## Oryza sativa Os06g0103500 – Acyl-coenzyme A oxidase

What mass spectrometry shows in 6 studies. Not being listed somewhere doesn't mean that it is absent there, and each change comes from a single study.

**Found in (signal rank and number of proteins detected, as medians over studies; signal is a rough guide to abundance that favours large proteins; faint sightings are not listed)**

• shoot	no. 300 of 4300 (1 study)
• seedling	no. 320 of 4200 (1 study)
• shoot (Oryza sativa with Rhizoctonia solani)	no. 330 of 4300 (1 study)
• leaf	no. 630 of 7700 (4 studies, 230 to 940)
• seed	no. 1200 of 6000 (1 study)

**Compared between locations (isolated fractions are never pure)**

• seed vs leaf, in Oryza sativa: 2.1-fold lower (n=3)